## MPC2 (Mitochondrial pyruvate carrier), Felis catus

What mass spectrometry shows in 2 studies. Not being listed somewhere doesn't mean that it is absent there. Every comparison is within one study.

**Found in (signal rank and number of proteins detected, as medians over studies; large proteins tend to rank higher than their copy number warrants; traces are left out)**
- oocytes | no. 460 of 3200 (1 study)
- renal medulla | no. 1500 of 2400 (1 study)
- renal cortex | no. 1700 of 2600 (1 study)